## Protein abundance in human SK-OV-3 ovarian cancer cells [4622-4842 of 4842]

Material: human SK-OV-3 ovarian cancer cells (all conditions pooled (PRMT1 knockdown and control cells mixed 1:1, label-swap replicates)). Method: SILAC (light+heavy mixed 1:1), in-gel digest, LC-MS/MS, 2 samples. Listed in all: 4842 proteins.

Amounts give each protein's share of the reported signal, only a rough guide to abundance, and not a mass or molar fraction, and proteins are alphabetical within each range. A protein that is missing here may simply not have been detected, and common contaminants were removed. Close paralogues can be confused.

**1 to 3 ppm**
ABHD16A; ACADS; AFF4; AGPAT4; ALKBH7; ARHGEF10L; ARHGEF11; ARRB1; ATPAF1; ATPAF2; BICC1; CAMK1D; CAMSAP1; CDAN1; CENPQ; CERT1.
CES1; CHCHD5; CLDND1; COMMD8; COQ8A; CSNK1G1/CSNK1G2/CSNK1G3; CTNNAL1; DCAF16; DDA1; DLG5; DR1; EDEM3; ESF1; FAM167A; FBLIM1; FBXO30.
GNPTG; GPRC5C; HAUS6; HELZ; HIRIP3; HS2ST1; IFT20; IGSF8; INO80C; INTS6; INTS8; KANK1; KEAP1; KIF18B; KIRREL1; KLHDC4.
LAMC2; LENG8; LZTFL1; MAN1A2; MAPK8IP3; MGAT1; Mgu; MROH1; MT-ND1; NGLY1; NOL3; NOM1; NOP14; NSA2; NSMCE4A; OGFOD2.
PEAK1; PFKFB3/PFKFB1; PHC2; PLXNA1/PLXNA3/PLXNA2; POFUT2; PPIP5K2; PRC1; PRKAB2; QSOX1; RANBP10; RANBP6; RCCD1; RND3; RNF31; RRP8; SH3BP4.
SIK3; SIPA1; SKA1; SLC29A1; STAT2; STX3; TADA1; TANC2; TERF2; TIMM10B; TJAP1; TONSL; TRIM16; TRIM36; TRIM65; TTPAL.
UPF3B; USP32; VCPKMT; WDR47; WDR62; WNT7A; ZBTB21; ZCCHC3; ZFP36L2; ZFY/ZFX; ZGPAT; ZNF451.

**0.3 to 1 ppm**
ABCB10; ABR; ADGRG1; AMDHD2; ANAPC4; AP5B1; ARHGAP32; ARID1A; ARID2; ATL1; ATP11B.
ATP11C; ATP9A; AURKB; AZI2; B3GALT5; B4GALT1; BDH1; BTN3A3/BTN3A2/BTN3A1; C15orf40; CDCP1; CDK13.
CENPC; CHD1L; CHEK1; CLK3; CNTRL; CYP1B1; D2HGDH; DDX28; DDX60; DMXL2; DPAGT1.
EHMT1; EIF4EBP2; ERCC4; ERCC5; FBXL8; FBXO4; FBXO9; FBXW8; GGNBP2; GPS2; GSTCD.
HPS6; IDO1; INPP4B; INTS10; KAT7; KCTD14; KLHDC2; LIX1L; LRRC1; LRRC8C; MAP1A.
MARF1; MIB1; MIEF1; MINPP1; MKI67; MLLT1; N4BP1; NAB1/NAB2; NAT14; NSMAF; NVL.
OGFOD1; ORC5; PARP10; PASK; PCNX3; PIAS3; POLR1D; POLR3D; PRUNE1; PXK; R3HCC1.
R3HDM1; RALGAPA2; RNF25; SIPA1L1; SLC25A19; SLC4A2; SMARCA2; SMG6; SNX29; SNX30; STEEP1.
TCP11L1; THADA; TMEM147; TMEM161A; TOE1; TOR1B; TRPC4AP; TSC1; TTC21B; USP11; WDR41.
XRCC3; YTHDF1; ZBTB10; ZER1; ZNF318.

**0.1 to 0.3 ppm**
DGKZ; FHAD1; GAS2L1; HELZ2; NTNG1; PHRF1; PSMC3IP; PTEN; TNIP1.